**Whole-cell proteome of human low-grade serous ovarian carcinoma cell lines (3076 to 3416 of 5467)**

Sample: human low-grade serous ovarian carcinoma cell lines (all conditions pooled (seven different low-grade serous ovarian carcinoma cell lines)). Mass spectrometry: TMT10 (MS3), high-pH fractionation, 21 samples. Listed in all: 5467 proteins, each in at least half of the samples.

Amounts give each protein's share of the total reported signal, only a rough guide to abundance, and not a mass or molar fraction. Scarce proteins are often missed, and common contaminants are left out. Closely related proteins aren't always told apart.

symbol	protein	share (ppm)	detected in
ZNF512	Zinc finger protein 512	21	21/21
TMEM87A	Transmembrane protein 87A	21	21/21
NUBPL	Iron-sulfur cluster transfer protein NUBPL	21	21/21
BCKDHA	2-oxoisovalerate dehydrogenase subunit alpha, mitochondrial	21	21/21
UBE3A	Ubiquitin-protein ligase E3A	21	21/21
SLC16A1	Monocarboxylate transporter 1	21	21/21
BACC1	BPTF-associated chromatin complex component 1	21	21/21
CRAT	Carnitine O-acetyltransferase	21	21/21
MRPL23	Large ribosomal subunit protein uL23m	21	21/21
GMPPB	Mannose-1-phosphate guanylyltransferase catalytic subunit beta	21	21/21
GATAD2B	Transcriptional repressor p66-beta	21	21/21
BLOC1S1	Biogenesis of lysosome-related organelles complex 1 subunit 1	21	21/21
PPCS	Phosphopantothenate--cysteine ligase	21	21/21
LGALSL	Galectin-related protein	21	21/21
PARD3	Partitioning defective 3 homolog	21	21/21
CHD2	Chromodomain-helicase-DNA-binding protein 2	21	21/21
PRRC2B	Protein PRRC2B	21	21/21
GCA	Grancalcin	21	21/21
DNAJC5	DnaJ homolog subfamily C member 5	21	21/21
FLYWCH2	FLYWCH family member 2	21	21/21
RAB34	Ras-related protein Rab-34	21	21/21
NDUFB1	NADH dehydrogenase [ubiquinone] 1 beta subcomplex subunit 1	21	21/21
NXN	Nucleoredoxin	21	21/21
RBM27	RNA-binding protein 27	21	21/21
PRPF38B	Pre-mRNA-splicing factor 38B	21	21/21
NCBP3	Nuclear cap-binding protein subunit 3	21	21/21
POLR1D	DNA-directed RNA polymerases I and III subunit RPAC2	21	21/21
NUCB2	Nucleobindin-2	21	21/21
RBM15B	Putative RNA-binding protein 15B	21	21/21
PCCB	Propionyl-CoA carboxylase beta chain, mitochondrial	21	21/21
LYRM4	LYR motif-containing protein 4	21	21/21
NUDCD2	NudC domain-containing protein 2	21	21/21
LPGAT1	Acyl-CoA:lysophosphatidylglycerol acyltransferase 1	21	21/21
CLCN3	H(+)/Cl(-) exchange transporter 3	21	21/21
TOM1L1	TOM1-like protein 1	21	21/21
MARK3	MAP/microtubule affinity-regulating kinase 3	21	21/21
TMA16	Translation machinery-associated protein 16	21	21/21
FADD	FAS-associated death domain protein	21	21/21
SELENOF	Selenoprotein F	21	21/21
POLR1F	DNA-directed RNA polymerase I subunit RPA43	21	21/21
CXXC1	CXXC-type zinc finger protein 1	21	21/21
TCEAL3	Transcription elongation factor A protein-like 3	21	21/21
ME3	NADP-dependent malic enzyme, mitochondrial	21	21/21
CLGN	Calmegin	21	21/21
NAA35	N-alpha-acetyltransferase 35, NatC auxiliary subunit	21	21/21
MAK16	Protein MAK16 homolog	21	21/21
DIS3L2	DIS3-like exonuclease 2	21	21/21
MDC1	Mediator of DNA damage checkpoint protein 1	21	21/21
ZNF512B	Zinc finger protein 512B	21	21/21
CDK9	Cyclin-dependent kinase 9	20	21/21
RDH14	Retinol dehydrogenase 14	20	21/21
WDR3	WD repeat-containing protein 3	20	21/21
GAD1	Glutamate decarboxylase 1	20	21/21
FYTTD1	UAP56-interacting factor	20	21/21
MTA1	Metastasis-associated protein MTA1	20	21/21
DNAH9	Dynein axonemal heavy chain 9	20	14/21
PTP4A1	Protein tyrosine phosphatase type IVA 1	20	21/21
PTPRJ	Receptor-type tyrosine-protein phosphatase eta	20	21/21
GATD1	Glutamine amidotransferase-like class 1 domain-containing protein 1	20	21/21
PTPN14	Tyrosine-protein phosphatase non-receptor type 14	20	21/21
SRC	Proto-oncogene tyrosine-protein kinase Src	20	21/21
SEPTIN10	Septin-10	20	21/21
MFF	Mitochondrial fission factor	20	21/21
SPRY1	Protein sprouty homolog 1	20	21/21
CD81	CD81 antigen	20	21/21
TRIM22	E3 ubiquitin-protein ligase TRIM22	20	21/21
PDCL3	Phosducin-like protein 3	20	21/21
NOL8	Nucleolar protein 8	20	21/21
CBFB	Core-binding factor subunit beta	20	21/21
LRRC57	Leucine-rich repeat-containing protein 57	20	21/21
IKBKG	NF-kappa-B essential modulator	20	21/21
UTP25	U3 small nucleolar RNA-associated protein 25 homolog	20	21/21
ITGB3	Integrin beta-3	20	21/21
GNG10	Guanine nucleotide-binding protein G(I)/G(S)/G(O) subunit gamma-10	20	21/21
CDKN1A	Cyclin-dependent kinase inhibitor 1	20	14/21
SCLY	Selenocysteine lyase	20	21/21
PLAT	Tissue-type plasminogen activator	20	21/21
KRAS	GTPase KRas	20	21/21
MCRIP1	Mapk-regulated corepressor-interacting protein 1	20	21/21
NMI	N-myc-interactor	20	21/21
SMARCB1	SWI/SNF-related matrix-associated actin-dependent regulator of chromatin subfamily B member 1	20	21/21
ARRB1	Beta-arrestin-1	20	21/21
UTP4	U3 small nucleolar RNA-associated protein 4 homolog	20	21/21
BABAM1	BRISC and BRCA1-A complex member 1	20	21/21
CBL	E3 ubiquitin-protein ligase CBL	20	21/21
TBC1D5	TBC1 domain family member 5	20	21/21
BYSL	Bystin	20	21/21
BET1	BET1 homolog	20	21/21
AIF1L	Allograft inflammatory factor 1-like	20	21/21
CPSF4	Cleavage and polyadenylation specificity factor subunit 4	20	21/21
NCOA6	Nuclear receptor coactivator 6	20	21/21
STX3	Syntaxin-3	20	21/21
PDCD4	Programmed cell death protein 4	20	21/21
NFS1	Cysteine desulfurase	20	21/21
AHCTF1	Protein ELYS	20	21/21
MRPS25	Small ribosomal subunit protein mS25	20	21/21
GTF3C5	General transcription factor 3C polypeptide 5	20	21/21
MPV17	Mitochondrial inner membrane protein Mpv17	20	21/21
OSBPL9	Oxysterol-binding protein-related protein 9	20	21/21
MRPL38	Large ribosomal subunit protein mL38	20	21/21
POLR2I	DNA-directed RNA polymerase II subunit RPB9	20	21/21
ARHGAP35	Rho GTPase-activating protein 35	20	21/21
MRPL42	Large ribosomal subunit protein mL42	20	14/21
ZNF862	Zinc finger protein 862	20	21/21
RABIF	Guanine nucleotide exchange factor MSS4	20	21/21
FRMD8	FERM domain-containing protein 8	20	21/21
COPS8	COP9 signalosome complex subunit 8	20	21/21
APPL1	DCC-interacting protein 13-alpha	20	21/21
HLTF	Helicase-like transcription factor	20	21/21
UBE2G1	Ubiquitin-conjugating enzyme E2 G1	20	21/21
PRXL2B	Prostamide/prostaglandin F synthase	20	21/21
NOP53	Ribosome biogenesis protein NOP53	20	21/21
PPHLN1	Periphilin-1	20	21/21
ERGIC1	Endoplasmic reticulum-Golgi intermediate compartment protein 1	20	21/21
MICAL3	[F-actin]-monooxygenase MICAL3	19	21/21
SGSH	N-sulphoglucosamine sulphohydrolase	19	21/21
SHFL	Shiftless antiviral inhibitor of ribosomal frameshifting protein	19	21/21
NCOA5	Nuclear receptor coactivator 5	19	21/21
EMC10	ER membrane protein complex subunit 10	19	21/21
HFM1	Probable ATP-dependent DNA helicase HFM1	19	21/21
MLLT1	Protein ENL	19	21/21
PDZD11	PDZ domain-containing protein 11	19	21/21
USP24	Ubiquitin carboxyl-terminal hydrolase 24	19	21/21
SULT1A1	Sulfotransferase 1A1	19	21/21
ZNFX1	NFX1-type zinc finger-containing protein 1	19	21/21
WFS1	Wolframin	19	21/21
SHC1	SHC-transforming protein 1	19	21/21
FDX1	Adrenodoxin, mitochondrial	19	21/21
ANKRD17	Ankyrin repeat domain-containing protein 17	19	21/21
KIF3C	Kinesin-like protein KIF3C	19	21/21
SLC9B2	Sodium/hydrogen exchanger 9B2	19	21/21
CRELD1	Protein disulfide isomerase CRELD1	19	21/21
INPP5A	Inositol polyphosphate-5-phosphatase A	19	21/21
ACAD8	Isobutyryl-CoA dehydrogenase, mitochondrial	19	21/21
ME1	NADP-dependent malic enzyme	19	21/21
TACC3	Transforming acidic coiled-coil-containing protein 3	19	21/21
DNAAF10	Dynein axonemal assembly factor 10	19	21/21
LANCL1	Glutathione S-transferase LANCL1	19	21/21
HOOK3	Protein Hook homolog 3	19	21/21
STK25	Serine/threonine-protein kinase 25	19	21/21
ACYP2	Acylphosphatase-2	19	21/21
KRI1	Protein KRI1 homolog	19	21/21
BLOC1S3	Biogenesis of lysosome-related organelles complex 1 subunit 3	19	21/21
UBAC2	Ubiquitin-associated domain-containing protein 2	19	21/21
POLD2	DNA polymerase delta subunit 2	19	21/21
GCC2	GRIP and coiled-coil domain-containing protein 2	19	21/21
UBE4A	Ubiquitin conjugation factor E4 A	19	21/21
COG7	Conserved oligomeric Golgi complex subunit 7	19	21/21
TIMMDC1	Complex I assembly factor TIMMDC1, mitochondrial	19	21/21
SUDS3	Sin3 histone deacetylase corepressor complex component SDS3	19	21/21
GOSR2	Golgi SNAP receptor complex member 2	19	21/21
COA4	Cytochrome c oxidase assembly factor 4 homolog, mitochondrial	19	21/21
MRPL34	Large ribosomal subunit protein bL34m	19	21/21
MYH6	Myosin-6	19	21/21
NCAPG	Condensin complex subunit 3	19	21/21
PRPS2	Ribose-phosphate pyrophosphokinase 2	19	21/21
LAMTOR3	Ragulator complex protein LAMTOR3	19	21/21
FNDC3A	Fibronectin type-III domain-containing protein 3A	19	21/21
EHBP1L1	EH domain-binding protein 1-like protein 1	19	21/21
ARL2	ADP-ribosylation factor-like protein 2	19	21/21
ZW10	Centromere/kinetochore protein zw10 homolog	19	21/21
NMRAL1	NmrA-like family domain-containing protein 1	19	21/21
PAK1	Serine/threonine-protein kinase PAK 1	19	21/21
CLIC5	Chloride intracellular channel protein 5	19	21/21
ARFGEF2	Brefeldin A-inhibited guanine nucleotide-exchange protein 2	19	21/21
CCDC137	Coiled-coil domain-containing protein 137	19	21/21
PLCB4	1-phosphatidylinositol 4,5-bisphosphate phosphodiesterase beta-4	19	21/21
UHRF1	E3 ubiquitin-protein ligase UHRF1	19	21/21
COA6	Cytochrome c oxidase assembly factor 6 homolog	19	21/21
SLC12A9	Solute carrier family 12 member 9	19	21/21
MFN1	Mitofusin-1	19	21/21
ECHDC1	Ethylmalonyl-CoA decarboxylase	19	21/21
ATAD3B	ATPase family AAA domain-containing protein 3B	19	21/21
BTAF1	TATA-binding protein-associated factor 172	19	21/21
UQCC2	Ubiquinol-cytochrome c reductase complex assembly factor 2	19	21/21
TGOLN2	Trans-Golgi network integral membrane protein 2	19	21/21
RIPK1	Receptor-interacting serine/threonine-protein kinase 1	19	21/21
USE1	Vesicle transport protein USE1	19	21/21
CASP7	Caspase-7	18	21/21
ASRGL1	Isoaspartyl peptidase/L-asparaginase	18	21/21
MGST1	Microsomal glutathione S-transferase 1	18	21/21
CRIPT	Cysteine-rich PDZ-binding protein	18	21/21
FN3KRP	Ketosamine-3-kinase	18	21/21
SOX17	Transcription factor SOX-17	18	21/21
SLC30A1	Proton-coupled zinc antiporter SLC30A1	18	21/21
CDK12	Cyclin-dependent kinase 12	18	21/21
P3H1	Prolyl 3-hydroxylase 1	18	21/21
ABCA13	ATP-binding cassette sub-family A member 13	18	21/21
TRMT5	tRNA (guanine(37)-N(1))-methyltransferase	18	21/21
SCO2	Protein SCO2 homolog, mitochondrial	18	21/21
MAP4K5	Mitogen-activated protein kinase kinase kinase kinase 5	18	21/21
COG1	Conserved oligomeric Golgi complex subunit 1	18	21/21
LXN	Latexin	18	21/21
TAMM41	Phosphatidate cytidylyltransferase, mitochondrial	18	21/21
INTS3	Integrator complex subunit 3	18	21/21
SEC24A	Protein transport protein Sec24A	18	21/21
CTBS	Di-N-acetylchitobiase	18	21/21
MRPS10	Small ribosomal subunit protein uS10m	18	21/21
PADI2	Protein-arginine deiminase type-2	18	21/21
WDR75	WD repeat-containing protein 75	18	21/21
DPF2	Zinc finger protein ubi-d4	18	21/21
ERBB2	Receptor tyrosine-protein kinase erbB-2	18	21/21
HDHD2	Haloacid dehalogenase-like hydrolase domain-containing protein 2	18	21/21
ARMT1	Damage-control phosphatase ARMT1	18	21/21
MBP	Myelin basic protein	18	21/21
MTX1	Metaxin-1	18	21/21
DHFR	Dihydrofolate reductase	18	21/21
CHP1	Calcineurin B homologous protein 1	18	21/21
SLC27A1	Long-chain fatty acid transport protein 1	18	21/21
RBM34	RNA-binding protein 34	18	21/21
UBXN6	UBX domain-containing protein 6	18	21/21
AP1M2	AP-1 complex subunit mu-2	18	21/21
PIK3R1	Phosphatidylinositol 3-kinase regulatory subunit alpha	18	21/21
CDC42BPG	Serine/threonine-protein kinase MRCK gamma	18	21/21
ZFP91	E3 ubiquitin-protein ligase ZFP91	18	21/21
COIL	Coilin	18	21/21
NOP9	Nucleolar protein 9	18	21/21
CEPT1	Choline/ethanolaminephosphotransferase 1	18	21/21
VPS36	Vacuolar protein-sorting-associated protein 36	18	21/21
FHL3	Four and a half LIM domains protein 3	18	21/21
PKP4	Plakophilin-4	18	21/21
HDHD3	Haloacid dehalogenase-like hydrolase domain-containing protein 3	18	21/21
KLHL41	Kelch-like protein 41	18	21/21
NCBP2	Nuclear cap-binding protein subunit 2	18	21/21
SNX8	Sorting nexin-8	18	21/21
ARHGEF16	Rho guanine nucleotide exchange factor 16	18	21/21
TP53RK	EKC/KEOPS complex subunit TP53RK	18	21/21
RRP7A	Ribosomal RNA-processing protein 7 homolog A	18	21/21
TCIRG1	V-type proton ATPase 116 kDa subunit a 3	18	21/21
ITGB2	Integrin beta-2	18	21/21
XRCC4	DNA repair protein XRCC4	17	21/21
GTF2B	Transcription initiation factor IIB	17	21/21
TNPO3	Transportin-3	17	21/21
ARFGAP3	ADP-ribosylation factor GTPase-activating protein 3	17	21/21
RBM7	RNA-binding protein 7	17	21/21
AAK1	AP2-associated protein kinase 1	17	21/21
CSNK2A2	Casein kinase II subunit alpha'	17	14/21
TM9SF4	Transmembrane 9 superfamily member 4	17	21/21
UPP1	Uridine phosphorylase 1	17	21/21
SLC25A4	ADP/ATP translocase 1	17	21/21
OTUD6B	Deubiquitinase OTUD6B	17	21/21
PEX14	Peroxisomal membrane protein PEX14	17	21/21
RPS6KA3	Ribosomal protein S6 kinase alpha-3	17	21/21
TRMT2A	tRNA (uracil-5-)-methyltransferase homolog A	17	21/21
DYNLT1	Dynein light chain Tctex-type 1	17	21/21
FKBP5	Peptidyl-prolyl cis-trans isomerase FKBP5	17	21/21
CDC27	Cell division cycle protein 27 homolog	17	21/21
WTAP	Pre-mRNA-splicing regulator WTAP	17	21/21
WIZ	Protein Wiz	17	21/21
ZNF598	E3 ubiquitin-protein ligase ZNF598	17	21/21
SLC34A2	Sodium-dependent phosphate transport protein 2B	17	21/21
CASP3	Caspase-3	17	21/21
HSCB	Iron-sulfur cluster co-chaperone protein HscB	17	21/21
ABCD3	ATP-binding cassette sub-family D member 3	17	21/21
WDFY1	WD repeat and FYVE domain-containing protein 1	17	21/21
POM121C	Nuclear envelope pore membrane protein POM 121C	17	21/21
HM13	Signal peptide peptidase	17	21/21
MICALL2	MICAL-like protein 2	17	21/21
SMAD5	Mothers against decapentaplegic homolog 5	17	21/21
TIMM10	Mitochondrial import inner membrane translocase subunit Tim10	17	21/21
NTRK1	High affinity nerve growth factor receptor	17	14/21
MSLN	Mesothelin	17	21/21
ARF5	ADP-ribosylation factor 5	17	21/21
XPO7	Exportin-7	17	21/21
TMUB1	Transmembrane and ubiquitin-like domain-containing protein 1	17	21/21
CUX2	Homeobox protein cut-like 2	17	21/21
OCRL	Inositol polyphosphate 5-phosphatase OCRL	17	21/21
PEX19	Peroxisomal biogenesis factor 19	17	21/21
ETV6	Transcription factor ETV6	17	21/21
TRADD	Tumor necrosis factor receptor type 1-associated DEATH domain protein	17	21/21
SENP3	Sentrin-specific protease 3	17	21/21
EXOSC4	Exosome complex component RRP41	17	21/21
GNAQ	Guanine nucleotide-binding protein G(q) subunit alpha	17	21/21
PUS7	Pseudouridylate synthase 7 homolog	17	21/21
BOD1L1	Biorientation of chromosomes in cell division protein 1-like 1	17	21/21
HMCES	Abasic site processing protein HMCES	17	21/21
CXCL1	Growth-regulated alpha protein	17	21/21
KIFBP	KIF-binding protein	17	21/21
PPP1R21	Protein phosphatase 1 regulatory subunit 21	17	21/21
RPS6KA4	Ribosomal protein S6 kinase alpha-4	17	21/21
AGL	Glycogen debranching enzyme	17	21/21
PC	Pyruvate carboxylase, mitochondrial	17	21/21
PEX11B	Peroxisomal membrane protein 11B	17	21/21
FRYL	Protein furry homolog-like	17	21/21
PRAG1	Inactive tyrosine-protein kinase PRAG1	17	21/21
SPATA20	Spermatogenesis-associated protein 20	17	21/21
TPRN	Taperin	17	21/21
LZIC	Protein LZIC	17	21/21
MSRB2	Methionine-R-sulfoxide reductase B2, mitochondrial	17	21/21
NUP58	Nucleoporin p58/p45	17	21/21
RAB22A	Ras-related protein Rab-22A	17	21/21
ACOX1	Peroxisomal acyl-coenzyme A oxidase 1	17	21/21
EARS2	Nondiscriminating glutamyl-tRNA synthetase EARS2, mitochondrial	17	21/21
TERF2IP	Telomeric repeat-binding factor 2-interacting protein 1	17	21/21
USP4	Ubiquitin carboxyl-terminal hydrolase 4	17	21/21
IFI35	Interferon-induced 35 kDa protein	17	21/21
ARHGEF40	Rho guanine nucleotide exchange factor 40	17	21/21
COX7A2	Cytochrome c oxidase subunit 7A2, mitochondrial	17	21/21
ARPIN	Arpin	17	21/21
ANAPC1	Anaphase-promoting complex subunit 1	17	21/21
GPRIN1	G protein-regulated inducer of neurite outgrowth 1	17	21/21
CIC	Protein capicua homolog	16	21/21
FCHSD1	F-BAR and double SH3 domains protein 1	16	21/21
TRIM21	E3 ubiquitin-protein ligase TRIM21	16	21/21
GGPS1	Geranylgeranyl pyrophosphate synthase	16	21/21
POP4	Ribonuclease P protein subunit p29	16	21/21
NEDD1	Protein NEDD1	16	21/21
SNX4	Sorting nexin-4	16	21/21
EIF2D	Eukaryotic translation initiation factor 2D	16	21/21
ADAP1	Arf-GAP with dual PH domain-containing protein 1	16	21/21
RAB32	Ras-related protein Rab-32	16	21/21
JUNB	Transcription factor JunB	16	21/21
FGD4	FYVE, RhoGEF and PH domain-containing protein 4	16	21/21
PWP2	Periodic tryptophan protein 2 homolog	16	21/21
RABGAP1L	Rab GTPase-activating protein 1-like, isoform 10	16	21/21
CEP78	Centrosomal protein of 78 kDa	16	21/21
STK26	Serine/threonine-protein kinase 26	16	21/21
MIPEP	Mitochondrial intermediate peptidase	16	21/21
CD58	Lymphocyte function-associated antigen 3	16	21/21
NOB1	RNA-binding protein NOB1	16	21/21
EXOC3	Exocyst complex component 3	16	21/21
PSMB9	Proteasome subunit beta type-9	16	21/21
PIR	Pirin	16	21/21
ZNF432	Zinc finger protein 432	16	21/21
APOO	MICOS complex subunit MIC26	16	21/21
WASHC3	WASH complex subunit 3	16	14/21
C8orf33	UPF0488 protein C8orf33	16	21/21
PGPEP1	Pyroglutamyl-peptidase 1	16	21/21
GSTM2	Glutathione S-transferase Mu 2	16	21/21
ATL2	Atlastin-2	16	21/21
EPN1	Epsin-1	16	21/21
SCAMP4	Secretory carrier-associated membrane protein 4	16	21/21
SKIC2	Superkiller complex protein 2	16	21/21
ZNF806	Zinc finger protein 806	16	21/21
COX6A1	Cytochrome c oxidase subunit 6A1, mitochondrial	16	21/21
TRAPPC9	Trafficking protein particle complex subunit 9	16	21/21
ADD3	Gamma-adducin	16	21/21
GALK1	Galactokinase	16	21/21
TUBGCP2	Gamma-tubulin complex component 2	16	21/21
LGALS8	Galectin-8	16	21/21
HECTD4	Probable E3 ubiquitin-protein ligase HECTD4	16	21/21